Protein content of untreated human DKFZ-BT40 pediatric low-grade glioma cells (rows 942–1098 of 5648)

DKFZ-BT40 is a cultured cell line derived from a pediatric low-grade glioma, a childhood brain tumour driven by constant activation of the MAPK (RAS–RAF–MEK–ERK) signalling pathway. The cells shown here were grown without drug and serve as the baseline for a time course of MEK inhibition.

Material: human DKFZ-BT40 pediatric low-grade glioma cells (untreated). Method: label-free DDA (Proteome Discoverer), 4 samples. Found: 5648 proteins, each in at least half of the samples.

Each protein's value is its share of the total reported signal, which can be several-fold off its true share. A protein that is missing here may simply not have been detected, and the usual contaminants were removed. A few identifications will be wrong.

{"gene": "MYDGF", "accession": "Q969H8", "name": "Myeloid-derived growth factor", "abundance (%)": 0.013}
{"gene": "POSTN", "accession": "Q15063", "name": "Periostin", "abundance (%)": 0.013}
{"gene": "PURA", "accession": "Q00577", "name": "Transcriptional activator protein Pur-alpha", "abundance (%)": 0.013}
{"gene": "CUL5", "accession": "Q93034", "name": "Cullin-5", "abundance (%)": 0.013}
{"gene": "KGD4", "accession": "P82909", "name": "Alpha-ketoglutarate dehydrogenase component 4", "abundance (%)": 0.013}
{"gene": "SMARCC1", "accession": "Q92922", "name": "SWI/SNF complex subunit SMARCC1", "abundance (%)": 0.013}
{"gene": "OGDH", "accession": "Q02218", "name": "2-oxoglutarate dehydrogenase complex component E1", "abundance (%)": 0.013}
{"gene": "FUBP3", "accession": "Q96I24", "name": "Far upstream element-binding protein 3", "abundance (%)": 0.013}
{"gene": "HMOX1", "accession": "P09601", "name": "Heme oxygenase 1", "abundance (%)": 0.013}
{"gene": "CTHRC1", "accession": "Q96CG8", "name": "Collagen triple helix repeat-containing protein 1", "abundance (%)": 0.013}
{"gene": "RPL19", "accession": "P84098", "name": "Large ribosomal subunit protein eL19", "abundance (%)": 0.013}
{"gene": "ACADM", "accession": "P11310", "name": "Medium-chain specific acyl-CoA dehydrogenase, mitochondrial", "abundance (%)": 0.013}
{"gene": "DBI", "accession": "P07108", "name": "Acyl-CoA-binding protein", "abundance (%)": 0.013}
{"gene": "SSR1", "accession": "P43307", "name": "Translocon-associated protein subunit alpha", "abundance (%)": 0.013}
{"gene": "CCDC86", "accession": "Q9H6F5", "name": "Coiled-coil domain-containing protein 86", "abundance (%)": 0.013}
{"gene": "RALY", "accession": "Q9UKM9", "name": "RNA-binding protein Raly", "abundance (%)": 0.013}
{"gene": "PPP3CA", "accession": "Q08209", "name": "Protein phosphatase 3 catalytic subunit alpha", "abundance (%)": 0.013}
{"gene": "GAA", "accession": "P10253", "name": "Lysosomal alpha-glucosidase", "abundance (%)": 0.013}
{"gene": "FKBP9", "accession": "O95302", "name": "Peptidyl-prolyl cis-trans isomerase FKBP9", "abundance (%)": 0.013}
{"gene": "XRN2", "accession": "Q9H0D6", "name": "5'-3' exoribonuclease 2", "abundance (%)": 0.013}
{"gene": "PAPSS2", "accession": "O95340", "name": "Bifunctional 3'-phosphoadenosine 5'-phosphosulfate synthase 2", "abundance (%)": 0.013}
{"gene": "AGRN", "accession": "O00468", "name": "Agrin", "abundance (%)": 0.013}
{"gene": "DAZAP1", "accession": "Q96EP5", "name": "DAZ-associated protein 1", "abundance (%)": 0.013}
{"gene": "HLA-B", "accession": "P01889", "name": "HLA class I histocompatibility antigen, B alpha chain", "abundance (%)": 0.013}
{"gene": "GGH", "accession": "Q92820", "name": "Gamma-glutamyl hydrolase", "abundance (%)": 0.013}
{"gene": "PDP1", "accession": "Q9P0J1", "name": "[Pyruvate dehydrogenase [acetyl-transferring]]-phosphatase 1, mitochondrial", "abundance (%)": 0.013}
{"gene": "DCTN2", "accession": "Q13561", "name": "Dynactin subunit 2", "abundance (%)": 0.013}
{"gene": "IRF2BP2", "accession": "Q7Z5L9", "name": "Interferon regulatory factor 2-binding protein 2", "abundance (%)": 0.013}
{"gene": "DDX19A", "accession": "Q9NUU7", "name": "ATP-dependent RNA helicase DDX19A", "abundance (%)": 0.013}
{"gene": "DNM2", "accession": "P50570", "name": "Dynamin-2", "abundance (%)": 0.013}
{"gene": "DNAJC10", "accession": "Q8IXB1", "name": "DnaJ homolog subfamily C member 10", "abundance (%)": 0.013}
{"gene": "ARPC3", "accession": "O15145", "name": "Actin-related protein 2/3 complex subunit 3", "abundance (%)": 0.013}
{"gene": "NUP205", "accession": "Q92621", "name": "Nuclear pore complex protein Nup205", "abundance (%)": 0.013}
{"gene": "SRPRA", "accession": "P08240", "name": "Signal recognition particle receptor subunit alpha", "abundance (%)": 0.013}
{"gene": "C21orf33", "accession": "A0A0B4J2D5", "name": "Glutamine amidotransferase-like class 1 domain-containing protein 3B, mitochondrial", "abundance (%)": 0.013}
{"gene": "PSPC1", "accession": "Q8WXF1", "name": "Paraspeckle component 1", "abundance (%)": 0.013}
{"gene": "PFKL", "accession": "P17858", "name": "ATP-dependent 6-phosphofructokinase, liver type", "abundance (%)": 0.013}
{"gene": "MYH10", "accession": "P35580", "name": "Myosin-10", "abundance (%)": 0.013}
{"gene": "PTMS", "accession": "P20962", "name": "Parathymosin", "abundance (%)": 0.013}
{"gene": "ASPH", "accession": "Q12797", "name": "Aspartyl/asparaginyl beta-hydroxylase", "abundance (%)": 0.013}
{"gene": "ALYREF", "accession": "Q86V81", "name": "THO complex subunit 4", "abundance (%)": 0.013}
{"gene": "RBM12", "accession": "Q9NTZ6", "name": "RNA-binding protein 12", "abundance (%)": 0.013}
{"gene": "UBR4", "accession": "Q5T4S7", "name": "E3 ubiquitin-protein ligase UBR4", "abundance (%)": 0.013}
{"gene": "SS18", "accession": "Q15532", "name": "Protein SSXT", "abundance (%)": 0.013}
{"gene": "SCRN1", "accession": "Q12765", "name": "Secernin-1", "abundance (%)": 0.013}
{"gene": "MOV10", "accession": "Q9HCE1", "name": "Helicase MOV-10", "abundance (%)": 0.013}
{"gene": "OLA1", "accession": "Q9NTK5", "name": "Obg-like ATPase 1", "abundance (%)": 0.013}
{"gene": "FAM98B", "accession": "Q52LJ0", "name": "Protein FAM98B", "abundance (%)": 0.013}
{"gene": "HK2", "accession": "P52789", "name": "Hexokinase-2", "abundance (%)": 0.013}
{"gene": "SNRPA1", "accession": "P09661", "name": "U2 small nuclear ribonucleoprotein A'", "abundance (%)": 0.013}
{"gene": "EIF5", "accession": "P55010", "name": "Eukaryotic translation initiation factor 5", "abundance (%)": 0.013}
{"gene": "ARPC5L", "accession": "Q9BPX5", "name": "Actin-related protein 2/3 complex subunit 5-like protein", "abundance (%)": 0.013}
{"gene": "GSPT1", "accession": "P15170", "name": "Eukaryotic peptide chain release factor GTP-binding subunit ERF3A", "abundance (%)": 0.013}
{"gene": "ALDOC", "accession": "P09972", "name": "Fructose-bisphosphate aldolase C", "abundance (%)": 0.013}
{"gene": "POFUT1", "accession": "Q9H488", "name": "GDP-fucose protein O-fucosyltransferase 1", "abundance (%)": 0.013}
{"gene": "SEC13", "accession": "P55735", "name": "Protein SEC13 homolog", "abundance (%)": 0.012}
{"gene": "OPA1", "accession": "O60313", "name": "Dynamin-like GTPase OPA1, mitochondrial", "abundance (%)": 0.012}
{"gene": "CRTAP", "accession": "O75718", "name": "Cartilage-associated protein", "abundance (%)": 0.012}
{"gene": "SUCLA2", "accession": "Q9P2R7", "name": "Succinate--CoA ligase [ADP-forming] subunit beta, mitochondrial", "abundance (%)": 0.012}
{"gene": "NAE1", "accession": "Q13564", "name": "NEDD8-activating enzyme E1 regulatory subunit", "abundance (%)": 0.012}
{"gene": "PNN", "accession": "Q9H307", "name": "Pinin", "abundance (%)": 0.012}
{"gene": "EIF3J", "accession": "O75822", "name": "Eukaryotic translation initiation factor 3 subunit J", "abundance (%)": 0.012}
{"gene": "AGO2", "accession": "Q9UKV8", "name": "Protein argonaute-2", "abundance (%)": 0.012}
{"gene": "ENO2", "accession": "P09104", "name": "Gamma-enolase", "abundance (%)": 0.012}
{"gene": "MRE11", "accession": "P49959", "name": "Double-strand break repair protein MRE11", "abundance (%)": 0.012}
{"gene": "MAP2K1", "accession": "Q02750", "name": "Dual specificity mitogen-activated protein kinase kinase 1", "abundance (%)": 0.012}
{"gene": "HNRNPLL", "accession": "Q8WVV9", "name": "Heterogeneous nuclear ribonucleoprotein L-like", "abundance (%)": 0.012}
{"gene": "RPL37A", "accession": "P61513", "name": "Large ribosomal subunit protein eL43", "abundance (%)": 0.012}
{"gene": "EIF2A", "accession": "Q9BY44", "name": "Eukaryotic translation initiation factor 2A", "abundance (%)": 0.012}
{"gene": "ALCAM", "accession": "Q13740", "name": "CD166 antigen", "abundance (%)": 0.012}
{"gene": "PSMB6", "accession": "P28072", "name": "Proteasome subunit beta type-6", "abundance (%)": 0.012}
{"gene": "SRP72", "accession": "O76094", "name": "Signal recognition particle subunit SRP72", "abundance (%)": 0.012}
{"gene": "SULF2", "accession": "Q8IWU5", "name": "Extracellular sulfatase Sulf-2", "abundance (%)": 0.012}
{"gene": "ELOC", "accession": "Q15369", "name": "Elongin-C", "abundance (%)": 0.012}
{"gene": "PRMT5", "accession": "O14744", "name": "Protein arginine N-methyltransferase 5", "abundance (%)": 0.012}
{"gene": "ATP6V1A", "accession": "P38606", "name": "V-type proton ATPase catalytic subunit A", "abundance (%)": 0.012}
{"gene": "HDAC1", "accession": "Q13547", "name": "Histone deacetylase 1", "abundance (%)": 0.012}
{"gene": "PABPN1", "accession": "Q86U42", "name": "Polyadenylate-binding protein 2", "abundance (%)": 0.012}
{"gene": "ATP5MG", "accession": "O75964", "name": "ATP synthase F(0) complex subunit g, mitochondrial", "abundance (%)": 0.012}
{"gene": "AIFM1", "accession": "O95831", "name": "Apoptosis-inducing factor 1, mitochondrial", "abundance (%)": 0.012}
{"gene": "SON", "accession": "P18583", "name": "Protein SON", "abundance (%)": 0.012}
{"gene": "SEC24C", "accession": "P53992", "name": "Protein transport protein Sec24C", "abundance (%)": 0.012}
{"gene": "ARHGEF2", "accession": "Q92974", "name": "Rho guanine nucleotide exchange factor 2", "abundance (%)": 0.012}
{"gene": "EIF2AK2", "accession": "P19525", "name": "Interferon-induced, double-stranded RNA-activated protein kinase", "abundance (%)": 0.012}
{"gene": "AKAP9", "accession": "Q99996", "name": "A-kinase anchor protein 9", "abundance (%)": 0.012}
{"gene": "PRRC2A", "accession": "P48634", "name": "Protein PRRC2A", "abundance (%)": 0.012}
{"gene": "CAST", "accession": "P20810", "name": "Calpastatin", "abundance (%)": 0.012}
{"gene": "STEAP3", "accession": "Q658P3", "name": "Metalloreductase STEAP3", "abundance (%)": 0.012}
{"gene": "NPC1", "accession": "O15118", "name": "NPC intracellular cholesterol transporter 1", "abundance (%)": 0.012}
{"gene": "MESD", "accession": "Q14696", "name": "LRP chaperone MESD", "abundance (%)": 0.012}
{"gene": "MYLK", "accession": "Q15746", "name": "Myosin light chain kinase, smooth muscle", "abundance (%)": 0.012}
{"gene": "SNTB2", "accession": "Q13425", "name": "Beta-2-syntrophin", "abundance (%)": 0.012}
{"gene": "OAS3", "accession": "Q9Y6K5", "name": "2'-5'-oligoadenylate synthase 3", "abundance (%)": 0.012}
{"gene": "ERP44", "accession": "Q9BS26", "name": "Endoplasmic reticulum resident protein 44", "abundance (%)": 0.012}
{"gene": "ATP2B4", "accession": "P23634", "name": "Plasma membrane calcium-transporting ATPase 4", "abundance (%)": 0.012}
{"gene": "SMARCC2", "accession": "Q8TAQ2", "name": "SWI/SNF complex subunit SMARCC2", "abundance (%)": 0.012}
{"gene": "PDPR", "accession": "Q8NCN5", "name": "Pyruvate dehydrogenase phosphatase regulatory subunit, mitochondrial", "abundance (%)": 0.012}
{"gene": "SRM", "accession": "P19623", "name": "Spermidine synthase", "abundance (%)": 0.012}
{"gene": "H2AC21", "accession": "Q8IUE6", "name": "Histone H2A type 2-B", "abundance (%)": 0.012}
{"gene": "NDUFA10", "accession": "O95299", "name": "NADH dehydrogenase [ubiquinone] 1 alpha subcomplex subunit 10, mitochondrial", "abundance (%)": 0.012}
{"gene": "RPL36AL", "accession": "Q969Q0", "name": "Ribosomal protein eL42-like", "abundance (%)": 0.012}
{"gene": "OCIAD2", "accession": "Q56VL3", "name": "OCIA domain-containing protein 2", "abundance (%)": 0.012}
{"gene": "ANXA4", "accession": "P09525", "name": "Annexin A4", "abundance (%)": 0.012}
{"gene": "LETM1", "accession": "O95202", "name": "Mitochondrial proton/calcium exchanger protein", "abundance (%)": 0.012}
{"gene": "CDK1", "accession": "P06493", "name": "Cyclin-dependent kinase 1", "abundance (%)": 0.012}
{"gene": "UFL1", "accession": "O94874", "name": "E3 UFM1-protein ligase 1", "abundance (%)": 0.012}
{"gene": "TOMM40", "accession": "O96008", "name": "Mitochondrial import receptor subunit TOM40 homolog", "abundance (%)": 0.012}
{"gene": "PDHA1", "accession": "P08559", "name": "Pyruvate dehydrogenase E1 component subunit alpha, somatic form, mitochondrial", "abundance (%)": 0.012}
{"gene": "FEN1", "accession": "P39748", "name": "Flap endonuclease 1", "abundance (%)": 0.012}
{"gene": "CUL4B", "accession": "Q13620", "name": "Cullin-4B", "abundance (%)": 0.012}
{"gene": "LSM8", "accession": "O95777", "name": "U6 snRNA-associated Sm-like protein LSm8", "abundance (%)": 0.012}
{"gene": "GIGYF1", "accession": "O75420", "name": "GRB10-interacting GYF protein 1", "abundance (%)": 0.012}
{"gene": "ATOX1", "accession": "O00244", "name": "Copper transport protein ATOX1", "abundance (%)": 0.012}
{"gene": "TXLNA", "accession": "P40222", "name": "Alpha-taxilin", "abundance (%)": 0.011}
{"gene": "DNAJA2", "accession": "O60884", "name": "DnaJ homolog subfamily A member 2", "abundance (%)": 0.011}
{"gene": "PSIP1", "accession": "O75475", "name": "PC4 and SFRS1-interacting protein", "abundance (%)": 0.011}
{"gene": "PSMD13", "accession": "Q9UNM6", "name": "26S proteasome non-ATPase regulatory subunit 13", "abundance (%)": 0.011}
{"gene": "NDUFA9", "accession": "Q16795", "name": "NADH dehydrogenase [ubiquinone] 1 alpha subcomplex subunit 9, mitochondrial", "abundance (%)": 0.011}
{"gene": "PLAA", "accession": "Q9Y263", "name": "Phospholipase A-2-activating protein", "abundance (%)": 0.011}
{"gene": "DBNL", "accession": "Q9UJU6", "name": "Drebrin-like protein", "abundance (%)": 0.011}
{"gene": "SARS1", "accession": "P49591", "name": "Serine--tRNA ligase, cytoplasmic", "abundance (%)": 0.011}
{"gene": "RTRAF", "accession": "Q9Y224", "name": "RNA transcription, translation and transport factor protein", "abundance (%)": 0.011}
{"gene": "NOP56", "accession": "O00567", "name": "Nucleolar protein 56", "abundance (%)": 0.011}
{"gene": "SRSF6", "accession": "Q13247", "name": "Serine/arginine-rich splicing factor 6", "abundance (%)": 0.011}
{"gene": "DBR1", "accession": "Q9UK59", "name": "Lariat debranching enzyme", "abundance (%)": 0.011}
{"gene": "NDUFS3", "accession": "O75489", "name": "NADH dehydrogenase [ubiquinone] iron-sulfur protein 3, mitochondrial", "abundance (%)": 0.011}
{"gene": "ICAM1", "accession": "P05362", "name": "Intercellular adhesion molecule 1", "abundance (%)": 0.011}
{"gene": "PFAS", "accession": "O15067", "name": "Phosphoribosylformylglycinamidine synthase", "abundance (%)": 0.011}
{"gene": "LIG1", "accession": "P18858", "name": "DNA ligase 1", "abundance (%)": 0.011}
{"gene": "TCERG1", "accession": "O14776", "name": "Transcription elongation regulator 1", "abundance (%)": 0.011}
{"gene": "PELP1", "accession": "Q8IZL8", "name": "Proline-, glutamic acid- and leucine-rich protein 1", "abundance (%)": 0.011}
{"gene": "AIP", "accession": "O00170", "name": "AH receptor-interacting protein", "abundance (%)": 0.011}
{"gene": "CCAR1", "accession": "Q8IX12", "name": "Cell division cycle and apoptosis regulator protein 1", "abundance (%)": 0.011}
{"gene": "BORCS5", "accession": "Q969J3", "name": "BLOC-1-related complex subunit 5", "abundance (%)": 0.011}
{"gene": "PPP2CB", "accession": "P62714", "name": "Serine/threonine-protein phosphatase 2A catalytic subunit beta isoform", "abundance (%)": 0.011}
{"gene": "LRRC59", "accession": "Q96AG4", "name": "Leucine-rich repeat-containing protein 59", "abundance (%)": 0.011}
{"gene": "PTK2", "accession": "Q05397", "name": "Focal adhesion kinase 1", "abundance (%)": 0.011}
{"gene": "MYG1", "accession": "Q9HB07", "name": "MYG1 exonuclease", "abundance (%)": 0.011}
{"gene": "GET3", "accession": "O43681", "name": "ATPase GET3", "abundance (%)": 0.011}
{"gene": "SYNPO", "accession": "Q8N3V7", "name": "Synaptopodin", "abundance (%)": 0.011}
{"gene": "CYFIP1", "accession": "Q7L576", "name": "Cytoplasmic FMR1-interacting protein 1", "abundance (%)": 0.011}
{"gene": "DNAJB11", "accession": "Q9UBS4", "name": "DnaJ homolog subfamily B member 11", "abundance (%)": 0.011}
{"gene": "EIF3F", "accession": "O00303", "name": "Eukaryotic translation initiation factor 3 subunit F", "abundance (%)": 0.011}
{"gene": "SMC4", "accession": "Q9NTJ3", "name": "Structural maintenance of chromosomes protein 4", "abundance (%)": 0.011}
{"gene": "PCK2", "accession": "Q16822", "name": "Phosphoenolpyruvate carboxykinase [GTP], mitochondrial", "abundance (%)": 0.011}
{"gene": "RPL14", "accession": "P50914", "name": "Large ribosomal subunit protein eL14", "abundance (%)": 0.011}
{"gene": "ETF1", "accession": "P62495", "name": "Eukaryotic peptide chain release factor subunit 1", "abundance (%)": 0.011}
{"gene": "AK3", "accession": "Q9UIJ7", "name": "GTP:AMP phosphotransferase AK3, mitochondrial", "abundance (%)": 0.011}
{"gene": "PCYOX1", "accession": "Q9UHG3", "name": "Prenylcysteine oxidase 1", "abundance (%)": 0.011}
{"gene": "PAFAH1B1", "accession": "P43034", "name": "Platelet-activating factor acetylhydrolase IB subunit beta", "abundance (%)": 0.011}
{"gene": "UQCRB", "accession": "P14927", "name": "Cytochrome b-c1 complex subunit 7", "abundance (%)": 0.011}
{"gene": "PDAP1", "accession": "Q13442", "name": "28 kDa heat- and acid-stable phosphoprotein", "abundance (%)": 0.011}
{"gene": "CLTA", "accession": "P09496", "name": "Clathrin light chain A", "abundance (%)": 0.011}
{"gene": "VPS29", "accession": "Q9UBQ0", "name": "Vacuolar protein sorting-associated protein 29", "abundance (%)": 0.011}
{"gene": "H1-2", "accession": "P16403", "name": "Histone H1.2", "abundance (%)": 0.011}
{"gene": "PLAU", "accession": "P00749", "name": "Urokinase-type plasminogen activator", "abundance (%)": 0.011}
{"gene": "LANCL1", "accession": "O43813", "name": "Glutathione S-transferase LANCL1", "abundance (%)": 0.011}